Homo sapiens MIDN Midnolin

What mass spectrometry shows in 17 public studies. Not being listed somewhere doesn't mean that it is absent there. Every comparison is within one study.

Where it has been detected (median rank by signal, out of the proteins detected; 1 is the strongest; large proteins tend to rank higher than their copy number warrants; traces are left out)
  blastocyst: rank 1700 of 5800 (1 study)
  germinal vesicle oocytes: rank 3200 of 6000 (1 study)
  trophectoderm-like cells: rank 3900 of 8600 (1 study)
  MD55A3 cells: rank 4500 of 7700 (1 study)

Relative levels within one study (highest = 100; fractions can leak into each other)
  KARPAS-45 cells 100, PF-382 cells 89, P12-ICHIKAWA cells 82, MOLT-3 cells 80, down to MHH-CALL-2 cells 29

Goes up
  MG132 (20 µM, 4 h) vs untreated [human HEK293 Flp-In T-REx cells expressing PSMA4-miniTurbo]: 8.7x (n=4)
  MG132 vs DMSO in cysteine-free medium [human HEK293T cells]: quantified only in MG132 cys-free (n=4)
  acetaminophen plus interleukin-6 vs interleukin-6 alone [human HepG2 hepatoma cells]: 8.7x (n=3)
  elesclomol with CuCl2 vs vehicle (DMSO) [human HT-1080 fibrosarcoma cells]: 4.6x (n=3)
  PHD2 and GSTP1 double knockout vs control [human HT29 colorectal cancer cells]: 2x (n=3)
  8 uM Bortezomib (4 h) vs untreated, proliferative cells [human IMR90 lung fibroblasts]: 15x (n=4)
  8 uM Bortezomib (4 h) vs untreated, senescent cells [human IMR90 lung fibroblasts]: quantified only in Senescent + Bortezomib (n=4)

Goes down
  day 1 vs day 0 of neuronal differentiation [H9 human embryonic stem cells differentiating into induced neurons by NGN2 induction]: 1.8x (n=2)
  day 2 vs day 0 of neuronal differentiation [H9 human embryonic stem cells differentiating into induced neurons by NGN2 induction]: 2x (n=2)
  day 4 vs day 0 of neuronal differentiation [H9 human embryonic stem cells differentiating into induced neurons by NGN2 induction]: 1.8x (n=2)
  day 6 vs day 0 of neuronal differentiation [H9 human embryonic stem cells differentiating into induced neurons by NGN2 induction]: 1.6x (n=2); this study has 3 more such comparisons
  day 17 of differentiation vs day 0 [human induced pluripotent stem cells differentiated into keratinocytes in culture]: quantified only in Day 0 (n=5)
  day 3 of neuronal differentiation vs undifferentiated iPSCs [human KOLF2.1J iPSCs differentiated into neurons in culture]: 2.1x (n=5)
  EZH2 inhibitor vs DMSO [human OCI-Ly18 diffuse large B cell lymphoma cells]: quantified only in DMSO (n=4)

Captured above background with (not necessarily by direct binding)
  SH-SZT2 pull-down (starved) vs SH-GFP pull-down [anti-Strep pull-downs from human HEK293 Flp-In T-REx cells inducibly expressing SH-tagged bait]: 8x (n=6)
  TurboID-TRIM52 pull-down vs TurboID-EGFP pull-down, both with epoxomicin [streptavidin pull-downs of biotinylated proteins from human RKO cells expressing TurboID-TRIM52 vs streptavidin pull-downs of biotinylated proteins from human RKO cells expressing TurboID-EGFP]: quantified only in TRIM52 epoxomicin (n=3)

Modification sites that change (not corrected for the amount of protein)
  S207 phosphorylation (Q504T8): 10% serum (10 min) vs untreated [human HepG2 cells]: 29x lower (n=4)
  S209 phosphorylation (Q504T8): 10% serum (10 min) vs untreated [human HaCaT cells]: 5.5x higher (n=4)
  S212 phosphorylation (Q504T8): 10% serum (10 min) vs untreated [human ML-1 cells]: 11x higher (n=4)